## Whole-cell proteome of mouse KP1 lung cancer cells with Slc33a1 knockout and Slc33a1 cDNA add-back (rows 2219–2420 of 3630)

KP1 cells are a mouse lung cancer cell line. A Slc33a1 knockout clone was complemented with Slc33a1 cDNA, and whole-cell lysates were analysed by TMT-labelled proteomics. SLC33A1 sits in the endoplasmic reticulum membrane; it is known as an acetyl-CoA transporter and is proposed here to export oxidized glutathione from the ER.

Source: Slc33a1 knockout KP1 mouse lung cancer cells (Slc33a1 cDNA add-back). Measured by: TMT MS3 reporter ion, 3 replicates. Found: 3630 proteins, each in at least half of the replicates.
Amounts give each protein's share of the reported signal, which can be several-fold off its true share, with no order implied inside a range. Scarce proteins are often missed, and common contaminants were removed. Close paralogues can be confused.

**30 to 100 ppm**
4930522L14Rik (RIKEN cDNA 4930522L14 gene) [E9QAG4]; Abhd16a (Phosphatidylserine lipase ABHD16A) [Q9Z1Q2]; Acp1 (Low molecular weight cytosolic acid phosphatase) [Q561M1]; Acsl1 (Long-chain-fatty-acid--CoA ligase 1) [D3Z041]; Ajuba (LIM domain-containing protein ajuba) [Q91XC0]; Akr1a1 (Aldo-keto reductase family 1 member A1) [Q9JII6]; Anxa11 (Annexin A11) [P97384]; Ap1b1 (AP-1 complex subunit beta-1) [O35643]; Ap3m1 (AP-3 complex subunit mu-1) [Q9JKC8]; Arfgef2 (Brefeldin A-inhibited guanine nucleotide-exchange protein 2) [A2A5R2]; Arl6ip4 (ADP-ribosylation factor-like protein 6-interacting protein 4) [Q9JM93]; Arl8a (ADP-ribosylation factor-like protein 8A) [Q8VEH3]; Arvcf (Splicing regulator ARVCF) [P98203]; Atrx (Transcriptional regulator ATRX) [Q61687]; Bcl2l1 (Bcl-2-like protein 1) [Q64373]; Brd8 (Bromodomain-containing protein 8) [D3YZC8]; Carmil1 (F-actin-uncapping protein LRRC16A) [Q6EDY6]; Cd151 (CD151 antigen) [O35566]; Cd47 (Integrin-associated protein) [A0A2R8W6P0]; Cdc42ep1 (Cdc42 effector protein 1) [A0A0R4J0S1]; Cfl2 (Cofilin-2) [P45591]; Chchd5 (Coiled-coil-helix-coiled-coil-helix domain-containing protein 5) [Q9CQP3]; Chmp4b (Charged multivesicular body protein 4b) [Q9D8B3]; Chmp6 (Charged multivesicular body protein 6) [P0C0A3]; Chordc1 (Cysteine and histidine-rich domain-containing protein 1) [Q9D1P4]; Clip1 (CAP-Gly domain-containing linker protein 1) [F8WIA1]; Cltb (Clathrin light chain B) [Q6IRU5].
Cnp (2',3'-cyclic-nucleotide 3'-phosphodiesterase) [P16330]; Cox17 (Cytochrome c oxidase copper chaperone) [P56394]; Cox6a1 (Cytochrome c oxidase subunit) [Q9DCW5]; Ctbp2 (C-terminal-binding protein 2) [P56546]; Cubn (Cubilin) [Q9JLB4]; Cul5 (Cullin-5) [G3X914]; Cwc15 (Spliceosome-associated protein CWC15 homolog) [Q9JHS9]; Cwf19l1 (CWF19-like protein 1) [Q8CI33]; Cybc1 (Cytochrome b-245 chaperone 1) [Q3TYS2]; D8Ertd738e (Leydig cell tumor 10 kDa protein homolog) [Q8R1F0]; Ddr1 (Epithelial discoidin domain-containing receptor 1) [Q03146]; Ddrgk1 (DDRGK domain-containing protein 1) [Q80WW9]; Ddx52 (Probable ATP-dependent RNA helicase DDX52) [Q8K301]; Ddx56 (Probable ATP-dependent RNA helicase DDX56) [Q9D0R4]; Dennd11 (DENN domain-containing protein 11) [Q3UHG7]; Dhodh (Dihydroorotate dehydrogenase (quinone), mitochondrial) [O35435]; Dhx57 (Putative ATP-dependent RNA helicase DHX57) [Q6P5D3]; Dnm1l (Dynamin-1-like protein) [Q8K1M6]; Eefsec (Selenocysteine-specific elongation factor) [Q9JHW4]; Eif2b2 (Translation initiation factor eIF2B subunit beta) [Q99LD9]; Eif6 (Eukaryotic translation initiation factor 6) [O55135]; Elavl1 (ELAV-like protein 1) [P70372]; Elp5 (Elongator complex protein 5) [Q99L85]; Eml1 (Echinoderm microtubule-associated protein-like 1) [Q05BC3]; Ep300 (Histone acetyltransferase p300) [B2RWS6]; Epn1 (Epsin-1) [Q80VP1]; Erap1 (Endoplasmic reticulum aminopeptidase 1) [Q9EQH2].
Erc1 (ELKS/Rab6-interacting/CAST family member 1) [F8VPM7]; Exosc4 (Exosome complex component RRP41) [Q921I9]; Exosc9 (Exosome complex component RRP45) [Q9JHI7]; Ext2 (Exostosin-2) [P70428]; Fahd1 (Oxaloacetate tautomerase FAHD1, mitochondrial) [Q8R0F8]; Fars2 (Phenylalanyl-tRNA synthetase) [A0A286YCZ5]; Fbl (rRNA 2'-O-methyltransferase fibrillarin) [P35550]; Fblim1 (Filamin-binding LIM protein 1) [Q71FD7]; Filip1l (Filamin A-interacting protein 1-like) [E0CYH7]; Fkbp5 (Peptidyl-prolyl cis-trans isomerase FKBP5) [Q64378]; Foxg1 (Forkhead box protein G1) [Q60987]; Galnt7 (N-acetylgalactosaminyltransferase 7) [Q80VA0]; Gap43 (Neuromodulin) [P06837]; Gipc1 (PDZ domain-containing protein GIPC1) [Q9Z0G0]; Glo1 (Lactoylglutathione lyase) [Q9CPU0]; Gm20671 (Phosphatidylserine decarboxylase) [F6TVX7]; Gorasp1 (Golgi reassembly-stacking protein 1) [Q91X51]; Gpm6b (Neuronal membrane glycoprotein M6-b) [A2AEG6]; Gps1 (COP9 signalosome complex subunit 1) [G3UXW9]; Grwd1 (Glutamate-rich WD repeat-containing protein 1) [Q810D6]; Gtf2b (Transcription initiation factor IIB) [P62915]; H1f10 (H1 histone family, member X) [Q80ZM5]; H2ac11 (Histone H2A type 1-G) [C0HKE5]; Hagh (Hydroxyacylglutathione hydrolase, mitochondrial) [G5E8T9]; Hbs1l (HBS1-like protein) [Q69ZS7]; Heatr3 (HEAT repeat-containing protein 3) [Q8BQM4]; Hirip3 (HIRA-interacting protein 3) [Q8BLH7].
Hmgb3 (High mobility group protein B3) [O54879]; Hs1bp3 (HCLS1-binding protein 3) [Q3TC93]; Hsd17b8 ((3R)-3-hydroxyacyl-CoA dehydrogenase) [P50171]; Hspa1b (Heat shock 70 kDa protein 1B) [P17879]; Ifi204 (Interferon-activable protein 204) [P0DOV2]; Igf2bp3 (Insulin-like growth factor 2 mRNA-binding protein 3) [Q9CPN8]; Impa1 (Inositol monophosphatase 1) [O55023]; Ints14 (Integrator complex subunit 14) [Q8R3P6]; Isyna1 (Inositol-3-phosphate synthase 1) [Q9JHU9]; Itgb5 (Integrin beta) [G5E8F8]; Itpa (Inosine triphosphate pyrophosphatase) [Q9D892]; Jpt1 (Jupiter microtubule associated homolog 1) [P97825]; Jpt2 (Jupiter microtubule associated homolog 2) [Q6PGH2]; Kpna6 (Importin subunit alpha-7) [O35345]; Laptm4a (Lysosomal-associated transmembrane protein 4A) [E9QLR3]; Lclat1 (Lysocardiolipin acyltransferase 1) [Q3UN02]; Lin7c (Protein lin-7 homolog C) [O88952]; Lpcat3 (Lysophospholipid acyltransferase 5) [Q91V01]; Lrrc57 (Leucine rich repeat containing 57) [Q8JZX5]; Malsu1 (Mitochondrial assembly of ribosomal large subunit protein 1) [Q9CWV0]; Mars2 (Methionine--tRNA ligase, mitochondrial) [Q499X9]; Mbd2 (Methyl-CpG-binding domain protein 2) [Q9Z2E1]; Me1 (NADP-dependent malic enzyme) [P06801]; Med21 (Mediator of RNA polymerase II transcription subunit 21) [Q9CQ39]; Mesd (LRP chaperone MESD) [Q9ERE7]; Mrpl21 (Large ribosomal subunit protein bL21m) [Q9D1N9]; Mrpl48 (39S ribosomal protein L48, mitochondrial) [E9QPQ8].
Mtmr10 (Myotubularin-related protein 10) [Q7TPM9]; Mydgf (Myeloid-derived growth factor) [Q9CPT4]; Nacc1 (Nucleus accumbens-associated protein 1) [Q7TSZ8]; Nadk2 (NAD kinase 2, mitochondrial) [Q8C5H8]; Ndufa2 (NADH dehydrogenase [ubiquinone] 1 alpha subcomplex subunit 2) [Q9CQ75]; Nectin2 (Nectin-2) [P32507]; Nelfcd (Negative elongation factor D) [Q3TW27]; Nelfe (Negative elongation factor E) [P19426]; Nfib (Nuclear factor 1 B-type) [P97863]; Nol4l (Nucleolar protein 4-like) [Q3UH85]; Nom1 (Nucleolar MIF4G domain-containing protein 1) [Q3UFM5]; Nosip (Nitric oxide synthase-interacting protein) [Q9D6T0]; Nup37 (Nucleoporin Nup37) [Q9CWU9]; P4ha2 (Procollagen-proline 4-dioxygenase) [Q5SX75]; Pcyox1l (Prenylcysteine oxidase 1-like) [Q8C7K6]; Pdf (Peptide deformylase, mitochondrial) [S4R2K0]; Pfdn6 (Prefoldin subunit 6) [Q03958]; Phax (Phosphorylated adapter RNA export protein) [Q9JJT9]; Pigs (GPI-anchor transamidase component PIGS) [Q6PD26]; Pitpnm1 (Membrane-associated phosphatidylinositol transfer protein 1) [O35954]; Plgrkt (Plasminogen receptor (KT)) [Q9D3P8]; Plscr1 (Phospholipid scramblase 1) [Q9JJ00]; Plxna1 (Plexin-A1) [P70206]; Pold2 (DNA polymerase delta subunit 2) [O35654]; Polr1a (DNA-directed RNA polymerase I subunit RPA1) [O35134]; Polr1c (DNA-directed RNA polymerases I and III subunit RPAC1) [P52432]; Polr1e (DNA-directed RNA polymerase I subunit RPA49) [Q8K202].
Pop4 (Ribonuclease P protein subunit p29) [Q9CR08]; Ppil1 (Peptidyl-prolyl cis-trans isomerase-like 1) [Q9D0W5]; Ppm1l (Protein phosphatase 1L) [Q8BHN0]; Ppp1r21 (Protein phosphatase 1 regulatory subunit 21) [Q3TDD9]; Ppp1r7 (Protein phosphatase 1 regulatory subunit 7) [Q3UM45]; Prp4k (Serine/threonine-protein kinase PRP4 homolog) [Q61136]; Psmd14 (26S proteasome non-ATPase regulatory subunit 14) [O35593]; Ptpn13 (Tyrosine-protein phosphatase non-receptor type 13) [Q64512]; Pxn (Paxillin) [A0A1D5RMM8]; Pym1 (Partner of Y14 and mago) [Q8CHP5]; Q91Z58 (Uncharacterized protein C6orf132 homolog); Rab11a (Ras-related protein Rab-11A) [P62492]; Rab3gap1 (Rab3 GTPase-activating protein catalytic subunit) [Q80UJ7]; Rab5b (Ras-related protein Rab-5B) [P61021]; Rabgap1 (Rab GTPase-activating protein 1) [A2AWA9]; Ralgapa2 (Ral GTPase-activating protein subunit alpha-2) [A0A0A0MQD7]; Rcor1 (REST corepressor 1) [Q8CFE3]; Runx2 (Runt-related transcription factor 2) [Q08775]; Rwdd1 (RWD domain-containing protein 1) [Q9CQK7]; Scaf4 (SR-related and CTD-associated factor 4) [Q7TSH6]; Scamp3 (Secretory carrier-associated membrane protein) [Q3UXS0]; Scarf2 (Scavenger receptor class F member 2) [P59222]; Sec24a (Protein transport protein Sec24A) [Q3U2P1]; Setdb1 (Histone-lysine N-methyltransferase SETDB1) [D3YYC3]; Sfr1 (Swi5-dependent recombination DNA repair protein 1 homolog) [Q8BP27]; Sh3glb1 (Endophilin-B1) [A0A0G2JEC4]; Skic8 (Superkiller complex protein 8) [Q9ERF3].
Slc25a11 (Mitochondrial 2-oxoglutarate/malate carrier protein) [Q9CR62]; Slc44a2 (Choline transporter-like protein 2) [A0A1L1SVG6]; Smad2 (Mothers against decapentaplegic homolog 2) [Q62432]; Smtn (Smoothelin) [D3Z3Q3]; Snrpe (Small nuclear ribonucleoprotein E) [P62305]; Snrpn (Small nuclear ribonucleoprotein-associated protein N) [P63163]; Spart (Spartin) [Q8R1X6]; Strip1 (Striatin-interacting protein 1) [Q8C079]; Strn (Striatin) [O55106]; Sub1 (Activated RNA polymerase II transcriptional coactivator p15) [P11031]; Syne1 (Nesprin-1) [A0A1L1STC6]; Tefm (Transcription elongation factor, mitochondrial) [Q5SSK3]; Thbd (Thrombomodulin) [P15306]; Tmed5 (Transmembrane emp24 domain-containing protein 5) [Q9CXE7]; Tmem120a (Transmembrane protein 120A) [Q8C1E7]; Tmem59 (Transmembrane protein 59) [Q9QY73]; Tmtc3 (Dolichyl-phosphate-mannose--protein mannosyltransferase) [G5E8C4]; Tnc (Tenascin) [Q80YX1]; Tnfrsf12a (Tumor necrosis factor receptor superfamily member 12A) [Q9CR75]; Tpd52 (Tumor protein D52) [F8WHQ1]; Tra2b (Transformer-2 protein homolog beta) [P62996]; Tram1 (Translocating chain-associated membrane protein 1) [Q91V04]; Trmt112 (Multifunctional methyltransferase subunit TRM112-like protein) [Q9DCG9]; Trmu (Mitochondrial tRNA-specific 2-thiouridylase 1) [Q9DAT5]; Ufd1 (Ubiquitin recognition factor in ER-associated degradation protein 1) [P70362]; Umps (Uridine 5'-monophosphate synthase) [P13439]; Use1 (USE1-like protein) [E9Q496].
Usp15 (Ubiquitin carboxyl-terminal hydrolase 15) [Q8R5H1]; Utp6 (U3 small nucleolar RNA-associated protein 6 homolog) [Q8VCY6]; Vcpip1 (Ubiquitinyl hydrolase 1) [A0A0R4J0M9]; Vps13c (Intermembrane lipid transfer protein VPS13C) [Q8BX70]; Vwa5a (von Willebrand factor A domain-containing protein 5A) [Q99KC8]; Wdr3 (WD repeat-containing protein 3) [Q8BHB4]; Xpo7 (Exportin-7) [A0A2I3BQV5]; Xrcc1 (DNA repair protein XRCC1) [Q60596]; Xrcc5 (X-ray repair cross-complementing protein 5) [P27641]; Xrn1 (5'-3' exoribonuclease 1) [F8VQ87]; Zmym4 (Zinc finger MYM-type protein 4) [A2A791]; Znf512 (Zinc finger protein 512) [Q69Z99]; Znf593 (Zinc finger protein 593) [Q9DB42].